## Fibroblast growth factor-binding protein 1 (Fgfbp1), Mus musculus

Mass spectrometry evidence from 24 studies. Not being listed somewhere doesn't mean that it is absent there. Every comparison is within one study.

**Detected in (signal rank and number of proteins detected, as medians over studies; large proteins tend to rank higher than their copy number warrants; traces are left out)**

- tear fluid; no. 340 of 1300 (2 studies, 300 to 370)
- paw skin; no. 2300 of 6900 (2 studies, 2200 to 2400)
- large intestine; no. 2800 of 7300 (1 study)
- colon epithelium (Mus musculus with Citrobacter rodentium); no. 2600 of 6300 (1 study)
- pancreatic cancer organoids; no. 2600 of 5100 (1 study)
- intestinal organoids; no. 2800 of 4400 (2 studies, 1500 to 4000)
- colon epithelial cells; no. 3500 of 6800 (3 studies, 3100 to 3800)
- stomach; no. 4000 of 7700 (3 studies, 2000 to 4000)
- colon; no. 6100 of 9400 (2 studies, 5800 to 6300)

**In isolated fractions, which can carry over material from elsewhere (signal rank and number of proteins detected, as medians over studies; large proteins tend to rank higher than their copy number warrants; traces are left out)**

- prostate organoids, culture medium; no. 86 of 310 (1 study)

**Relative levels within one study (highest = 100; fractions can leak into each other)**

- stomach 100, large intestine 66
- paw skin 100
- fractions of 4T1 cells: small extracellular vesicles 100, 2800 g pellet 30, motile vesicles 13, large extracellular vesicles 8, down to blebbisomes 2

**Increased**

- day 15 vs day 13, in amniotic fluid of mouse fetuses: 43x (n=3)
- pexidartinib (PLX3397) microglia depletion vs untreated control, in cerebrospinal fluid of 3-month-old C57BL/6J mice: 1.7x (n=9)
- 6-AN/Cys@ZIF-8 (24 h) vs untreated, in mouse Hepa1-6 hepatoma cells: 4.1x (n=4)
- wild-type Citrobacter rodentium infection vs uninfected, in intestinal epithelial cells isolated from the colon of mice: 1.5x (n=2)
- imiquimod with vehicle gel vs vehicle gel only, in back skin of adult mice: 3.1x (n=6)

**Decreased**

- DSS colitis day 10 vs healthy, in decellularized extracellular matrix of colon from mice: 2x (n=5)
- DSS colitis day 80 vs healthy, in decellularized extracellular matrix of colon from mice: 1.7x (n=5)
- Foxn1 overexpression vs GFP control, both in normoxia, in cultured mouse keratinocytes co-cultured with dermal fibroblasts: 1.8x
- Foxn1 overexpression in keratinocytes vs GFP control, both in hypoxia, in conditioned medium of cultured mouse keratinocytes co-cultured with dermal fibroblasts: 1.8x
- cligosiban vs vehicle gel, both with imiquimod, in back skin of adult mice: 1.7x (n=6)
- corneal abrasion (18 h) vs basal, in Pax6+/+ mice, in tears of adult female mice: 1.6x (n=5)
- Pax6+/- mutant vs Pax6+/+ control, basal tears, in tears of adult female mice: 2x (n=5)
- female vs male, in young mice, in tear fluid of C57BL/6 mice: 1.7x (n=9)

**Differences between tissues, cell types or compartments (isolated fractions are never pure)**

- MoVes vs small EVs, in extracellular vesicles from mouse 4T1 breast cancer cells: 7.1x lower (n=3)